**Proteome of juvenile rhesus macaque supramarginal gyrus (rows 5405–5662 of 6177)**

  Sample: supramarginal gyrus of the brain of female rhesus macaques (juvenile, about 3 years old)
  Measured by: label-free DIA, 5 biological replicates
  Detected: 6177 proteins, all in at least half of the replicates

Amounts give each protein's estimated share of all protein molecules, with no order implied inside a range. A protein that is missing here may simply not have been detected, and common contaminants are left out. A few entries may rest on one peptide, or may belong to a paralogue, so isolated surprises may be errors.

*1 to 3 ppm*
A0A1D5Q086 (Cap binding complex dependent translation initiation factor); A0A1D5Q1G1; A0A1D5Q1T3; A0A1D5Q4Y0; A0A1D5Q647; A0A1D5Q9H8; A0A1D5Q9K2; A0A1D5QBM6; A0A1D5QC18; A0A1D5QE22; A0A1D5QFG2; A0A1D5QHZ2; A0A1D5QK09; A0A1D5QKV1; A0A1D5QM34; A0A1D5QNS4; A0A1D5QNY9; A0A1D5QPI7; A0A1D5QUU4; A0A1D5QVA6; A0A1D5QVV4; A0A1D5QY58; A0A1D5R1J0; A0A1D5R1Z8; A0A1D5R2G9; A0A1D5R2P7; A0A1D5R416; A0A1D5R861; A0A1D5RCC9; A0A1D5RCD0.
A0A1D5RD95; A0A1D5RE54; A0A1D5RGR6; A0A1D5RID5; A0A1D5RKB6; A0A1D5RKQ4; ABCB9 (ABC-type oligopeptide transporter ABCB9) [G7N637]; ABCF3 (ATP-binding cassette sub-family F member 3) [G7MJ58]; ADCK1 (AarF domain-containing protein kinase 1) [A0A1D5RB81]; AIF1L (Allograft inflammatory factor 1 like) [A0A1D5QC97]; ALG11 (GDP-Man:Man(3)GlcNAc(2)-PP-Dol alpha-1,2-mannosyltransferase) [H9FUM4]; ALG3 (Dol-P-Man:Man(5)GlcNAc(2)-PP-Dol alpha-1,3-mannosyltransferase) [A0A1D5QZL3]; ANAPC7 (Anaphase-promoting complex subunit 7) [G7N5G4]; APOBEC2 (mRNA(cytosine(6666)) deaminase) [F7H6K4]; ARID1A (AT-rich interaction domain 1A) [F7DX53]; ATP6V1H (V-type proton ATPase subunit H) [F6SP98]; ATXN1 (Ataxin 1) [F7H1M4]; B4GALNT1 (Beta-1,4 N-acetylgalactosaminyltransferase) [F6R9K4]; BET1 (BET1 homolog) [A0A1D5QZ36]; BOD1L1 (Biorientation of chromosomes in cell division 1 like 1) [A0A1D5QXB9]; BTN3A3 (RING-type E3 ubiquitin transferase) [A0A330KVG5]; C13H2orf49 (Ashwin) [F6V435]; CCDC115 (Vacuolar ATPase assembly protein VMA22) [F7A529]; CCDC85A (Coiled-coil domain containing 85A) [F7BVP9]; CDKN2AIP (CDKN2A interacting protein) [F6V1G3]; CERS4 (Ceramide synthase 4) [F6V9L6]; CGGBP1 (CGG triplet repeat-binding protein 1) [F7BWR7]; CHD2 (Chromodomain helicase DNA binding protein 2) [G7MW02]; CMIP (C-Maf-inducing protein) [A0A1D5Q1D7]; CNTN6 (Contactin 6) [F6UQU5].
COG4 (Conserved oligomeric Golgi complex subunit 4) [H9ESY2]; COX20 (Cytochrome c oxidase assembly protein COX20, mitochondrial) [A0A1D5QVD5]; CSMD2 (CUB and Sushi multiple domains 2) [F7GQF1]; CTSF (Cathepsin F) [F7HER0]; DDX39A (RNA helicase) [A0A1D5RCV1]; DENND5B (DENN domain containing 5B) [F7DNY8]; DHRS13 (Dehydrogenase/reductase SDR family member 13) [F7F6Q3]; DHRS7B (Dehydrogenase/reductase SDR family member 7B) [A0A1D5QKN8]; DIAPH1 (Protein diaphanous homolog 1) [F6S188]; DISP2 (Protein dispatched homolog 2) [F7E6M7]; DMAP1 (DNA methyltransferase 1-associated protein 1) [F6PT73]; DOCK10 (Dedicator of cytokinesis 10) [A0A1D5Q4M9]; DOP1B (DOP1 leucine zipper like protein B) [F6RG65]; DPM3 (Dolichol-phosphate mannosyltransferase subunit 3) [F6R3K4]; DPP8 (dipeptidyl-peptidase IV) [F6QBS0]; DUSP22 (JNK pathway associated phosphatase) [A0A1D5R5B9]; EGK_04496 (L-lactate dehydrogenase) [G7N880]; EGK_05038 (Cleavage and polyadenylation specificity factor subunit 3) [G7NB91]; EGK_05269 (40S ribosomal protein S12) [G7N9Y0]; EGK_05482 (Protein phosphatase 1 regulatory subunit 14) [G7NAF6]; EGK_05604 (Large ribosomal subunit protein uL30m) [G7NAR3]; EGK_06931 (SID1 transmembrane family member 2) [G7NCA1]; EGK_08447 (MitoNEET-related protein 2) [G7NH51]; EGK_09171 (Sacsin) [G7NJS1]; EGK_10298 (Anoctamin) [G7NMR3]; EGK_10405 (V-set and transmembrane domain-containing protein 2B) [G7NLE5]; EGK_11549 (ELKS/RAB6-interacting/CAST family member 2) [G7ML16]; EGK_11784 (PDZ GRASP-type domain-containing protein) [G7MJ05]; EGK_18355 (Papilin) [G7MYL5]; EGK_19168 (Sperm-associated antigen 1) [G7MZV4].
EGK_19911 (Retinol-binding protein 4) [G7N2L0]; EGK_20633 (Histone deacetylase) [A0A1D5QWF8]; EGK_21334 (CF120 protein) [G8F166]; EGK_21347 (Ig-like domain-containing protein) [G8F154]; EIF4ENIF1 (Eukaryotic translation initiation factor 4E nuclear import factor 1) [F6QCI4]; EMC8 (ER membrane protein complex subunit 8) [A0A1D5R636]; ENPP4 (Bis(5'-adenosyl)-triphosphatase ENPP4) [F7GTS7]; ENTPD3 (Ectonucleoside triphosphate diphosphohydrolase 3) [F6XK13]; EP400 (E1A-binding protein p400) [F7F7Z2]; ERBB4 (Receptor protein-tyrosine kinase) [F7G3G3]; EXOSC4 (Exosome complex component RRP41) [F7DHI6]; F6REP5; F6RJP2; F6TS77; F6VAJ2; F6X366; F6YRM1; F6YS32; F6Z7B1; F7BNM4; F7BTC4; F7BXC4; F7DX24; F7FHX8; F7FYY3; F7GGT6; F7GYP6; F7HCK6; F7HP24; F7HQ21.
FAM19A5 (Protein FAM19A5 isoform 1) [H9ENI7]; FAM89B (Mammary tumor virus receptor homolog 1 isoform 3) [H9YYZ3]; FERMT3 (FERM domain containing kindlin 3) [F6T960]; FRG1 (Protein FRG1) [F7E851]; FRMD8 (FERM domain-containing protein 8) [A0A1D5QDW9]; FUK (L-fucose kinase) [H9F5F3]; GAB1 (GRB2 associated binding protein 1) [F6Q209]; GADL1 (Glutamate decarboxylase like 1) [F6Q185]; GIT2 (ARF GTPase-activating protein GIT2 isoform 1) [F7BG82]; GOLGA4 (Golgin A4) [A0A1D5QQ69]; GOLGB1 (Golgin B1) [F7FS54]; GPRASP2 (G-protein coupled receptor-associated sorting protein 2) [F6RAD9]; GRB10 (Growth factor receptor bound protein 10) [F7F404]; GRM8 (Glutamate metabotropic receptor 8) [F6VUY3]; GTF2B (Transcription initiation factor IIB) [F7HU28]; GTF2F2 (General transcription factor IIF subunit 2) [H9ERZ5]; H9EM80; H9FWB0; H9Z766; HEXD (Hexosaminidase D) [F6QNP6]; HHATL (Coiled-coil domain containing 13) [A0A1D5QWP5]; IGFBP6 (Insulin-like growth factor-binding protein 6) [G7N736]; IKBKG (NF-kappa-B essential modulator) [F7GMH1]; IMPDH1 (Inosine-5'-monophosphate dehydrogenase) [A0A1D5Q0S0]; ITGAM (Integrin subunit alpha M) [A0A1D5QVS1]; JAKMIP1 (Janus kinase and microtubule interacting protein 1) [F6WUP0]; KIF21B (Kinesin family member 21B) [A0A1D5Q3G6]; KLHL11 (Kelch-like protein 11) [F6UMJ7]; LDAH (Lipid droplet-associated hydrolase) [A0A1D5Q6Z1]; LGALS8 (Galectin) [F6UKX3].
LIAS (Lipoyl synthase, mitochondrial) [F6RMC6]; LMBRD1 (Lysosomal cobalamin transport escort protein LMBD1) [F7G846]; LOC698874 (Protocadherin alpha subfamily C, 2) [F7GRQ8]; LOC702046 (Serpin B6) [F6WMH1]; LOC711939 (Contactin-associated protein-like 3) [F6ZUX3]; LOC712294 (E3 ubiquitin-protein ligase HERC2) [F6V4X1]; MAP4K2 (Mitogen-activated protein kinase kinase kinase kinase) [H9ETH7]; MAPK11 (mitogen-activated protein kinase) [F7C798]; MB (Myoglobin) [F7ARV1]; METTL10 (Methyltransferase-like protein 10) [H9EZ03]; MIGA2 (Mitoguardin 2) [F7HSG8]; MRPL42 (Large ribosomal subunit protein mL42) [G7N7Y8]; MRPS14 (28S ribosomal protein S14, mitochondrial) [F7GV86]; MTIF3 (Translation initiation factor IF-3, mitochondrial) [F7FGJ0]; MTPAP (Mitochondrial poly(A) polymerase) [F6VV65]; MZT2B (Mitotic spindle organizing protein 2B) [F7FMB4]; NAA25 (N-alpha-acetyltransferase 25, NatB auxiliary subunit) [F6QVJ9]; NBN (Nibrin) [F7GAU2]; NCAPD2 (Condensin complex subunit 1) [F6ZY62]; NDN (Necdin) [F7D5S3]; NEURL4 (Neuralized-like protein 4) [F7HNI9]; NKIRAS2 (NF-kappa-B inhibitor-interacting Ras-like protein 2) [F7BYD9]; NMD3 (60S ribosomal export protein NMD3) [G7MJD6]; NOA1 (Nitric oxide associated 1) [F6YGZ5]; NR2F1 (Nuclear receptor subfamily 2 group F member 1) [F7HNJ5]; NUP62 (Nuclear pore glycoprotein p62) [F6ZN69]; ORMDL1 (ORM1-like protein) [F7D5L1]; OSBPL11 (Oxysterol-binding protein) [F7H2Z4]; OSBPL3 (Oxysterol-binding protein) [F7CCL8]; OTUD7B (OTU domain-containing protein 7B) [F7BEE5].
PAAF1 (Proteasomal ATPase-associated factor 1) [A0A1D5R569]; PABPC1L2A (Poly(A) binding protein cytoplasmic 1 like 2A) [F6ZW34]; PALD1 (Paladin) [F7E3N5]; PANK1 (pantothenate kinase) [F7GV14]; PANX2 (Pannexin) [F7GQW2]; PDCL (Phosducin-like protein) [F7F3M0]; PDE8B (Phosphodiesterase) [A0A1D5QKM2]; PDZD2 (PDZ domain-containing protein 2) [F6S7R6]; PIGU (Phosphatidylinositol glycan anchor biosynthesis class U) [F6UA73]; PIKFYVE (1-phosphatidylinositol 3-phosphate 5-kinase) [F6UUQ5]; PKLR (Pyruvate kinase) [F7FI39]; POLRMT (DNA-directed RNA polymerase) [I2CX83]; PPIP5K2 (Inositol hexakisphosphate and diphosphoinositol-pentakisphosphate kinase) [A0A1D5Q532]; PPP1R37 (Protein phosphatase 1 regulatory subunit 37) [F6U778]; PPP1R8 (Nuclear inhibitor of protein phosphatase 1) [F7E1T5]; PRRC2B (Protein PRRC2B) [G7NFI4]; QTRT2 (Queuine tRNA-ribosyltransferase accessory subunit 2) [A0A1D5QKF6]; RAB40B (small monomeric GTPase) [F6TWD4]; RAD50 (DNA repair protein RAD50) [A0A1D5QY99]; RAPGEF1 (CRK SH3-binding GNRP) [F6XRQ1]; RASA2 (Ras GTPase-activating protein 2) [F6X9K0]; RASAL2 (RAS protein activator like 2) [F7GYE3]; RBKS (Ribokinase) [F7BAI3]; RBM15 (RNA-binding protein 15) [F6V5Q1]; RIPOR1 (Rho family-interacting cell polarization regulator 1) [A0A1D5QNY0]; RNF112 (RING finger protein 112) [F6UR67]; RNF34 (E3 ubiquitin-protein ligase RNF34) [A0A1D5R1K1]; RNF40 (E3 ubiquitin protein ligase) [F7HL35]; RNF5 (E3 ubiquitin-protein ligase RNF) [F6V4V2]; RPAP3 (RNA polymerase II-associated protein 3) [F6QTD8].
RUFY1 (RUN and FYVE domain-containing protein 1) [F6ZZA8]; S100A10 (Protein S100-A10) [G7MDL9]; SEC24D (SEC24 homolog D, COPII coat complex component) [A0A1D5QSX8]; SERGEF (Secretion-regulating guanine nucleotide exchange factor) [A0A1D5R8E5]; SERPINF1 (Serpin family F member 1) [F6ZGR2]; SGPL1 (Sphingosine-1-phosphate lyase 1) [A0A1D5Q9Q4]; SIPA1L2 (Signal induced proliferation associated 1 like 2) [F7HDJ9]; SKIC3 (Superkiller complex protein 3) [F7DAC0]; SLC25A42 (Mitochondrial coenzyme A transporter SLC25A42) [F7CMR8]; SLC2A5 (Solute carrier family 2, facilitated glucose transporter member 5) [A0A1D5QWB5]; SLC5A6 (Sodium-dependent multivitamin transporter) [F6PWF2]; SLC7A2 (Cationic amino acid transporter 2) [F6XEW1]; SLIT2 (Slit homolog 2 protein) [A0A1D5QZU2]; SMAD4 (Mothers against decapentaplegic homolog) [A0A1D5QTT6]; SMG9 (Nonsense-mediated mRNA decay factor SMG9) [F7G749]; SMNDC1 (Survival of motor neuron-related-splicing factor 30) [F7CVM3]; SNX16 (Sorting nexin-16) [A0A1D5QBX1]; SON (SON DNA and RNA binding protein) [F7GTY5]; SPEG (Striated muscle enriched protein kinase) [F7ERP9]; SPHKAP (SPHK1 interactor, AKAP domain containing) [F6ZJC9]; SPTLC2 (serine C-palmitoyltransferase) [A0A1D5Q2N7]; SSBP4 (Single-stranded DNA-binding protein 4 isoform a) [F7H6D9]; ST7 (Suppressor of tumorigenicity 7 protein) [F7E749]; SUN2 (Sad1 and UNC84 domain containing 2) [F7FC46]; SYAP1 (Synapse-associated protein 1) [G7NSB4]; TACC2 (Transforming acidic coiled-coil containing protein 2) [F7HA54]; TBC1D22A (TBC1 domain family member 22A) [A0A1D5QKI7]; TBC1D22B (TBC1 domain family member 22B) [G7MP72]; TFE3 (Transcription factor E3) [A0A1D5QF51]; TMCC2 (Transmembrane and coiled-coil domain family 2) [F7BGZ1].
TMCC3 (Transmembrane and coiled-coil domain family 3) [A0A1D5Q3I0]; TMEM178A (Transmembrane protein 178A) [H9FPY6]; TMEM201 (Transmembrane protein 201) [I2CWL5]; TMEM63C (Transmembrane protein 63C) [G7MYW2]; TOR1AIP2 (Torsin A interacting protein 2) [F7CN23]; TP53I11 (Tumor protein p53-inducible protein 11) [F6T797]; TRADD (Tumor necrosis factor receptor type 1-associated DEATH domain protein) [H9ZES5]; TRMT5 (tRNA (guanine(37)-N1)-methyltransferase) [A0A1I7Q472]; ULK1 (non-specific serine/threonine protein kinase) [F6QIW8]; USP25 (Ubiquitin carboxyl-terminal hydrolase 25) [A0A1D5Q7L5]; VPS41 (Vacuolar protein sorting-associated protein 41 homolog) [F6TFN8]; VPS9D1 (VPS9 domain containing 1) [A0A1D5QB21]; VSTM2L (V-set and transmembrane domain-containing protein 2-like protein) [F7BBN4]; XPO4 (Exportin-4) [F7A687]; XRCC1 (X-ray repair cross complementing 1) [A0A1D5R1H0]; ZMYND8 (Zinc finger MYND-type containing 8) [A0A1D5Q3H0]; ZNF598 (RING-type E3 ubiquitin transferase) [F7GJ13]; ZYG11B (Protein zyg-11 homolog B) [G7MH10].